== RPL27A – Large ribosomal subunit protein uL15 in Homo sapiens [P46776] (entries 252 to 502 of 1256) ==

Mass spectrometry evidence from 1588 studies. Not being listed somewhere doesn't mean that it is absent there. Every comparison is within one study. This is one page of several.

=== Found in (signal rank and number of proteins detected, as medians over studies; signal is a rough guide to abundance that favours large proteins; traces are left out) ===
• cytotrophoblast progenitor cells — rank 220 of 2900 (1 study)
• GAMG cells — rank 340 of 7000 (2 studies, 240 to 440)
• NT2-D1 cells — rank 280 of 4800 (1 study)
• articular chondrocytes — rank 260 of 4000 (2 studies, 200 to 310)
• CHLA-266 cells — rank 210 of 2700 (1 study)
• hepatic stellate cells — rank 330 of 6400 (1 study)
• H1944 cells — rank 210 of 2700 (1 study)
• SH-SY5Y cells — rank 350 of 7100 (15 studies, middle half 92 to 510)
• N/TERT keratinocytes — rank 280 of 4700 (1 study)
• HPNE cells — rank 290 of 4900 (1 study)
• HFF-1 cells — rank 280 of 4700 (4 studies, 63 to 480)
• dermal fibroblasts — rank 300 of 5300 (10 studies, middle half 220 to 420)
• HFE145 cells — rank 200 of 2400 (1 study)
• skin dermal-epidermal junction — rank 130 of 920 (1 study)
• A549 cells (Homo sapiens with Influenza A virus) — rank 350 of 7100 (4 studies, 180 to 610)
• mature scar — rank 160 of 1400 (1 study)
• BLM cells — rank 370 of 7700 (1 study)
• ovary — rank 250 of 3600 (2 studies, 210 to 290)
• MO3.13 cells — rank 190 of 2000 (3 studies, 97 to 900)
• WM239A cells — rank 360 of 7200 (1 study)
• kidney organoids — rank 260 of 3800 (2 studies, 170 to 360)
• Huh7 xenograft tumor (Homo sapiens with Mus musculus) — rank 280 of 4400 (1 study)
• HMy2.C1R cells — rank 380 of 7700 (1 study)
• intracellular in epithelial cells (Pseudomonas aeruginosa with Homo sapiens) — rank 280 of 4200 (1 study)
• THP-1 cells — rank 290 of 4400 (19 studies, middle half 94 to 360)
• SCC61 cells — rank 250 of 3300 (1 study)
• HL-60 cells — rank 300 of 4600 (6 studies, 37 to 1900)
• OCI-AML5 cells — rank 340 of 5900 (1 study)
• epidermal keratinocytes — rank 240 of 2900 (3 studies, 160 to 540)
• JeKo-1 cells — rank 330 of 5500 (1 study)
• 293T cells (Homo sapiens with Severe acute respiratory syndrome coronavirus 2) — rank 390 of 7600 (1 study)
• SKOV3-IP1 cells — rank 350 of 6300 (1 study)
• NUGC-4 cells — rank 220 of 2300 (1 study)
• HEK293T cells — rank 320 of 5100 (48 studies, middle half 170 to 460)
• chorionic villi — rank 170 of 1500 (1 study)
• SK-OV-3 cells — rank 280 of 3900 (5 studies, 54 to 570)
• HaCaT cells — rank 220 of 2300 (10 studies, middle half 120 to 290)
• lung alveoli — rank 190 of 1700 (1 study)
• OECM-1 cells — rank 370 of 6700 (1 study)
• MIA PaCa-2 cells — rank 330 of 5100 (13 studies, middle half 150 to 450)
• cardiac fibroblasts — rank 260 of 3200 (2 studies, 180 to 340)
• CD4+ T cells — rank 330 of 5200 (4 studies, 98 to 1300)
• SK-N-BE(2) cells (Homo sapiens with Human alphaherpesvirus 3) — rank 340 of 5600 (1 study)
• CD34+ hematopoietic stem/progenitor cells — rank 390 of 7000 (1 study)
• A431 cells — rank 360 of 6200 (4 studies, 270 to 410)
• NCI-H1650 cells — rank 270 of 3300 (1 study)
• epidermis of skin equivalent — rank 280 of 3700 (1 study)
• gingival epithelial cells — rank 160 of 1100 (1 study)
• induced regulatory T cells — rank 280 of 3500 (1 study)
• HK-2 cells — rank 320 of 4600 (2 studies, 270 to 360)
• anterior lens capsule — rank 350 of 5500 (1 study)
• RMG-1 cells — rank 240 of 2500 (1 study)
• LNCaP AI cells — rank 390 of 6700 (1 study)
• iPSC-derived macrophages — rank 320 of 4500 (4 studies, 120 to 570)
• THP-1 cells (Homo sapiens with Semliki Forest virus) — rank 330 of 4900 (1 study)
• PEO1 cells — rank 380 of 6300 (1 study)
• H1688 cells — rank 220 of 2200 (1 study)
• mesenchymal stem cells — rank 330 of 4800 (4 studies, 57 to 1300)
• pelvis — rank 360 of 5400 (1 study)
• EA.hy926 cells — rank 430 of 7900 (2 studies, 270 to 590)
• SKM-1 cells — rank 380 of 6000 (1 study)
• trigeminal ganglion — rank 230 of 2300 (1 study)
• ChiPS4 cells — rank 300 of 3900 (1 study)
• SK-N-SH cells (Homo sapiens with Japanese encephalitis virus) — rank 280 of 3200 (1 study)
• MCF7 cells — rank 320 of 4200 (37 studies, middle half 180 to 580)
• NCI-H23 cells — rank 360 of 5400 (2 studies, 72 to 650)
• PL45 cells — rank 250 of 2500 (1 study)
• gastric tumor tissue immune cells — rank 200 of 1600 (1 study)
• Kasumi-1 cells — rank 330 of 4500 (3 studies, 180 to 1700)
• RS4;11 cells — rank 380 of 5800 (1 study)
• ML-2 cells — rank 380 of 5800 (1 study)
• vertebra — rank 380 of 5700 (1 study)
• monocyte-derived macrophages — rank 380 of 5700 (7 studies, 300 to 550)
• OMM2.3 cells — rank 290 of 3300 (1 study)
• endometrium — rank 320 of 4000 (1 study)
• synovial fibroblasts — rank 390 of 6000 (1 study)
• 22Rv1 cells — rank 360 of 5100 (9 studies, middle half 100 to 720)
• 2102Ep cells — rank 290 of 3200 (1 study)
• skin fibroblasts — rank 320 of 3900 (10 studies, middle half 160 to 560)
• T47D cells — rank 330 of 4300 (8 studies, middle half 220 to 980)
• EOL-1 cells — rank 390 of 5900 (1 study)
• SK-N-SH cells (Homo sapiens with West Nile virus) — rank 290 of 3200 (1 study)
• SK-N-SH cells — rank 300 of 3300 (1 study)
• enteroids — rank 410 of 6300 (1 study)
• stem cell-derived cerebral organoids — rank 380 of 5600 (1 study)
• 293T cells — rank 380 of 5400 (2 studies, 320 to 440)
• C1R cells — rank 250 of 2200 (1 study)
• ME-1 cells — rank 400 of 5800 (1 study)
• placenta barrier model — rank 440 of 7000 (1 study)
• olfactory mucosa — rank 300 of 3300 (1 study)
• SU.86.86 cells — rank 470 of 7900 (1 study)
• TIG-3 cells — rank 430 of 6700 (1 study)
• MDA-MB-231 cells — rank 340 of 4100 (40 studies, middle half 160 to 640)
• KCNR cells — rank 490 of 8700 (1 study)
• HMC3 cells — rank 470 of 8100 (2 studies, 390 to 560)
• pancreatic islets — rank 360 of 4700 (3 studies, 67 to 970)
• U251 cells — rank 390 of 5400 (3 studies, 350 to 450)
• THP-1 macrophages — rank 340 of 4000 (10 studies, middle half 270 to 460)
• primary hepatocytes — rank 370 of 4900 (3 studies, 340 to 520)
• iPSC-derived cardiomyocytes — rank 360 of 4600 (8 studies, middle half 150 to 620)
• RPTEC/TERT1 cells — rank 310 of 3300 (2 studies, 290 to 320)
• trophectoderm stem cells — rank 290 of 3000 (1 study)
• SUM159PT cells — rank 400 of 5600 (6 studies, 120 to 1900)
• U-937 cells — rank 370 of 4900 (7 studies, 170 to 1100)
• NB4 cells — rank 380 of 4900 (2 studies, 320 to 440)
• tonsil — rank 320 of 3600 (2 studies, 270 to 380)
• MKL-1 cells (Homo sapiens with Merkel cell polyomavirus) — rank 340 of 3900 (1 study)
• differentiated neural progenitor cells — rank 420 of 5900 (1 study)
• C-33 A cells — rank 200 of 1400 (1 study)
• iPSC-derived midbrain dopaminergic neurons — rank 450 of 6800 (2 studies, 91 to 810)
• bronchial epithelial cells — rank 330 of 3700 (3 studies, 120 to 480)
• ovarian tumor — rank 470 of 7300 (3 studies, 200 to 510)
• Huh7 cells (Homo sapiens with MERS coronavirus) — rank 460 of 6900 (1 study)
• SUP-T1 cells — rank 290 of 2700 (2 studies, 78 to 490)
• HFF-1 cells (Homo sapiens with Monkeypox virus) — rank 300 of 3000 (1 study)
• germinal vesicle oocytes — rank 430 of 6000 (1 study)
• SNU-423 cells — rank 450 of 6600 (1 study)
• NCH82 cells — rank 280 of 2600 (1 study)
• MUTZ-3 cells — rank 360 of 4200 (1 study)
• keratinocytes — rank 360 of 4100 (6 studies, 54 to 590)
• THP-1 cells (Homo sapiens with Mycobacterium marinum) — rank 310 of 3100 (1 study)
• Calu-3 cells — rank 490 of 7400 (2 studies, 95 to 890)
• organotypic epidermis — rank 470 of 6700 (1 study)
• NT2 cells — rank 450 of 6100 (2 studies, 41 to 860)
• MAST109 cells — rank 540 of 8700 (1 study)
• Caco-2 cells — rank 390 of 4500 (7 studies, 200 to 1100)
• Ishikawa cells — rank 420 of 5400 (2 studies, 250 to 590)
• gingival crevicular fluid (Homo sapiens with microbial community) — rank 280 of 2500 (1 study)
• K029A cells — rank 470 of 6600 (1 study)
• SW48 cells — rank 340 of 3400 (1 study)
• bile duct — rank 300 of 2800 (2 studies, 250 to 360)
• lentoid bodies — rank 540 of 8700 (1 study)
• PC-3 and PC-3M cells — rank 300 of 2600 (1 study)
• MKN45 cells — rank 290 of 2400 (1 study)
• medulloblastoma tumor — rank 530 of 8300 (1 study)
• testicular peritubular cells — rank 290 of 2600 (2 studies, 140 to 450)
• KM12L4a cells — rank 440 of 5600 (1 study)
• AsPC-1 cells — rank 370 of 4000 (3 studies, 370 to 640)
• SET-2 cells — rank 450 of 5900 (1 study)
• HPDE cells — rank 300 of 2500 (1 study)
• NCI-H1975 cells — rank 440 of 5500 (2 studies, 420 to 470)
• MRC-5 cells — rank 360 of 3500 (3 studies, 250 to 1400)
• brainstem — rank 380 of 4000 (1 study)
• HepaRG cells — rank 280 of 2200 (3 studies, 280 to 470)
• low-density neutrophils — rank 340 of 3200 (1 study)
• UT-7 cells — rank 460 of 5900 (1 study)
• memory T cells — rank 450 of 5500 (1 study)
• kidney tubules — rank 430 of 5000 (1 study)
• A549 cells (Homo sapiens with Severe acute respiratory syndrome coronavirus 2) — rank 390 of 4100 (4 studies, 100 to 660)
• HGEK-16 gingival keratinocytes — rank 340 of 3100 (1 study)
• SUIT-2 cells — rank 290 of 2300 (2 studies, 250 to 340)
• CD34+ bone marrow cells — rank 390 of 4100 (1 study)
• iPSC-derived podocytes — rank 360 of 3400 (1 study)
• Hs 766T cells — rank 300 of 2400 (2 studies, 280 to 320)
• hTERT-BJ-5ta fibroblasts — rank 300 of 2300 (1 study)
• B-ALL cells — rank 260 of 1800 (1 study)
• B cells — rank 330 of 2900 (3 studies, 220 to 1300)
• H4 neuroglioma cells — rank 370 of 3500 (1 study)
• SNU-C5 cells — rank 560 of 8000 (1 study)
• thoracic aorta — rank 520 of 6800 (1 study)
• SW1463 cells — rank 580 of 8600 (1 study)
• lung tumor — rank 430 of 4700 (5 studies, 230 to 2000)
• ReN-derived astrocytes — rank 300 of 2300 (1 study)
• head and neck squamous cell carcinoma tumor — rank 600 of 9200 (1 study)
• H1975 cells — rank 350 of 3000 (1 study)
• SNU-C5 cells (Homo sapiens with Escherichia coli) — rank 600 of 9100 (1 study)
• pancreatic cancer cells — rank 500 of 6300 (3 studies, 270 to 850)
• CD4+CCR6+ T cells — rank 450 of 5000 (1 study)
• iPSC-derived microglia — rank 440 of 4800 (4 studies, 160 to 2400)
• ACHN cells — rank 370 of 3400 (1 study)
• skull bone marrow — rank 420 of 4300 (1 study)
• H226 cells — rank 360 of 3100 (1 study)
• SaOS-2 cells — rank 470 of 5400 (2 studies, 400 to 540)
• naive B cells — rank 370 of 3300 (2 studies, 340 to 400)
• cerebral organoids — rank 470 of 5400 (9 studies, middle half 220 to 640)
• RH36 cells — rank 420 of 4300 (1 study)
• Expi293F cells — rank 380 of 3400 (1 study)
• Caki-2 cells — rank 300 of 2100 (2 studies, 190 to 410)
• HGEK-16 gingival keratinocytes (Homo sapiens with Aggregatibacter aphrophilus with Aggregatibacter actinomycetemcomitans) — rank 380 of 3300 (1 study)
• MCF7-TR cells — rank 240 of 1300 (1 study)
• MNT-1 cells — rank 500 of 5800 (2 studies, 260 to 750)
• Calu-3 cells (Homo sapiens with Severe acute respiratory syndrome coronavirus 2) — rank 570 of 7400 (4 studies, 49 to 1900)
• pericytes — rank 530 of 6500 (1 study)
• mature monocyte-derived dendritic cells — rank 410 of 3800 (1 study)
• KM12 cells — rank 490 of 5500 (2 studies, 90 to 900)
• dermal lymphatic endothelial cells — rank 460 of 4600 (1 study)
• TT cells — rank 600 of 8100 (1 study)
• mural thrombus — rank 280 of 1700 (1 study)
• DKFZ-BT66 cells — rank 510 of 5700 (1 study)
• gastric tumor tissue — rank 260 of 1500 (1 study)
• HFF-1 cells (Homo sapiens with Human betaherpesvirus 5) — rank 480 of 5100 (1 study)
• MOLT-16 cells — rank 390 of 3400 (1 study)
• Mast97 cells — rank 640 of 8700 (1 study)
• pancreatic tumor epithelium — rank 390 of 3200 (1 study)
• liver — rank 470 of 4700 (21 studies, middle half 390 to 750)
• astrocytes — rank 430 of 4000 (3 studies, 110 to 710)
• HGEK-16 gingival keratinocytes (Homo sapiens with Aggregatibacter aphrophilus) — rank 400 of 3300 (1 study)
• iPSC-derived myoblasts — rank 520 of 5700 (1 study)
• KYSE-270 cells — rank 630 of 8300 (1 study)
• Huh7 cells (Homo sapiens with Severe acute respiratory syndrome coronavirus 2) — rank 530 of 5900 (2 studies, 510 to 550)
• jejunal enteroids — rank 570 of 6700 (1 study)
• SeAx cells — rank 410 of 3500 (1 study)
• peripheral blood leukemia cells — rank 530 of 5600 (3 studies, 460 to 550)
• epidermis — rank 300 of 1900 (5 studies, 120 to 1200)
• pancreatic ductal adenocarcinoma cells — rank 270 of 1400 (1 study)
• WM-266-4 cells — rank 350 of 2500 (1 study)
• peripheral blood AML blasts — rank 530 of 5500 (1 study)
• U2OS cells — rank 500 of 4800 (20 studies, middle half 170 to 1000)
• CD8+ T cells — rank 350 of 2400 (4 studies, 63 to 470)
• dental pulp stem cells — rank 470 of 4400 (1 study)
• BT12 cells — rank 350 of 2400 (1 study)
• HGEK-16 gingival keratinocytes (Homo sapiens with Aggregatibacter actinomycetemcomitans) — rank 420 of 3300 (1 study)
• HepAD38 cells — rank 480 of 4400 (1 study)
• colon organoids — rank 420 of 3300 (3 studies, 48 to 690)
• sensorimotor cortex — rank 410 of 3200 (1 study)
• colon — rank 480 of 4300 (9 studies, middle half 340 to 620)
• skin mast cells — rank 390 of 2900 (1 study)
• NLF cells — rank 440 of 3600 (1 study)
• skin — rank 420 of 3200 (12 studies, middle half 190 to 1200)
• AC16 cells (Homo sapiens with Severe acute respiratory syndrome coronavirus 2) — rank 480 of 4400 (1 study)
• prostate — rank 500 of 4700 (2 studies, 100 to 900)
• pancreatic stellate cells — rank 380 of 2600 (2 studies, 230 to 520)
• PNT1A cells — rank 540 of 5300 (1 study)
• pancreatic ductal adenocarcinoma xenograft (Homo sapiens with Mus musculus) — rank 400 of 2800 (1 study)
• Caki-1 cells — rank 350 of 2200 (3 studies, 88 to 360)
• 1BR3-hTERT cells — rank 640 of 7400 (1 study)
• LM3 cells — rank 540 of 5300 (1 study)
• D283 Med cells — rank 730 of 9600 (1 study)
• T-ALL cells — rank 520 of 4800 (2 studies, 360 to 690)
• middle temporal gyrus — rank 430 of 3200 (1 study)
• A-498 cells — rank 550 of 5300 (2 studies, 420 to 680)
• HSMM-C3 cells — rank 480 of 4100 (1 study)
• myotubes — rank 380 of 2500 (3 studies, 170 to 410)
• WPMY-1 cells — rank 420 of 3100 (1 study)
• mesangial cells — rank 630 of 6800 (1 study)
• KBM-7 cells — rank 660 of 7500 (1 study)
• subcutaneous adipose tissue — rank 480 of 3900 (3 studies, 350 to 700)
• mature monocyte-derived dendritic cells (Homo sapiens with human herpesvirus 1) — rank 470 of 3800 (1 study)
• monocyte-derived mature dendritic cells — rank 480 of 3900 (1 study)
• podocytes — rank 400 of 2700 (2 studies)
• decidua — rank 340 of 1900 (1 study)
• exocrine pancreas parenchyma — rank 390 of 2500 (1 study)
• A549 cells (Homo sapiens with Influenza B virus) — rank 570 of 5300 (1 study)
• MKN cells — rank 370 of 2200 (1 study)
• bone marrow reticulocytes — rank 330 of 1700 (1 study)
• SCC-25 cells — rank 460 of 3300 (1 study)
• Ewing sarcoma cells — rank 680 of 7300 (1 study)
• hepatocyte spheroids — rank 450 of 3200 (3 studies, 430 to 820)
• honeycomb cyst airway — rank 480 of 3500 (1 study)
• pluripotent stem cell-derived neurons — rank 510 of 4100 (1 study)
• SK-N-SH cells (Homo sapiens with Severe acute respiratory syndrome coronavirus 2) — rank 550 of 4600 (1 study)